## Polar metabolites in plasma of lactating women in the Philippines with adequate vitamin A status (HILIC, negative ion mode)

Plasma was drawn from lactating women in rural Samar, Philippines, whose circulating retinol was in the adequate range, and was analysed for small polar metabolites by hydrophilic interaction chromatography with targeted tandem mass spectrometry in negative ion mode. Women with raised acute-phase proteins were excluded, so inflammation should not distort their retinol levels. The values are instrument peak areas, and compounds differ greatly in how well they ionize.

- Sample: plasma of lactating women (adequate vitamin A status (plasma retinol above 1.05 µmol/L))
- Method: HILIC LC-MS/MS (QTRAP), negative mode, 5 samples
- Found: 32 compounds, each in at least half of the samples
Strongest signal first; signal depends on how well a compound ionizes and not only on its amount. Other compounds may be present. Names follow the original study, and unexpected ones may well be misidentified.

- Hexose
- Succinic acid
- Lactic acid
- Uridine
- Sorbitol
- Lactose
- Glycodeoxycholic acid or Glycochenodeoxycholic acid
- 2-Hydroxyglutaric acid
- 2-Hydroxybutyric acid
- Fumaric acid or Maleic acid
- 4-Pyridoxic acid
- Hippuric acid
- Isocitric acid
- 3-Methyladipic acid or Pimelic acid
- 2-Aminoadipic acid
- Glycocholic acid
- Hydroxyphenylacetic acid
- Indoleacetic acid
- Xanthine
- Kynurenine
- Inositol
- Uric acid
- Inosine
- Hexose phosphate
- Xanthurenic acid
- AMP
- Malic acid
- Ribose 5-phosphate or Ribulose 5-phosphate
- Indole-3-propionic acid
- Taurocholic acid
- Cytidine
- Dihydroxyacetone phosphate

Hexose, mostly glucose, dominates, followed by the TCA-cycle intermediate succinate, methylmalonic acid and lactate. Lactose is detected, which fits lactation, since some milk sugar passes from the mammary gland into the blood. Glucose, fructose and galactose are not separated, and several other entries are unresolved isomer pairs.